SCO0494 (Iron-siderophore binding lipoprotein) in Streptomyces coelicolor

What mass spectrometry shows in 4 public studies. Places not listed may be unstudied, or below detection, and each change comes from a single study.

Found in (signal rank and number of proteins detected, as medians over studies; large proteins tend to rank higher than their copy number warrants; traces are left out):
• cultured cells — no. 190 of 1900 (4 studies, 43 to 700)

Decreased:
• Streptomyces coelicolor colonies grown on SFM agar | strain 2H1I vs wild type | 2.2-fold (n=3)
• Streptomyces coelicolor colonies grown on SFM agar | strain 8H1B vs wild type | 1.8-fold (n=3)
• Streptomyces coelicolor colonies grown on SFM agar | strain 9H1A vs wild type | 4.3-fold (n=3)
• Streptomyces coelicolor colonies grown on SFM agar | strain 9H1B vs wild type | 1.7-fold (n=3)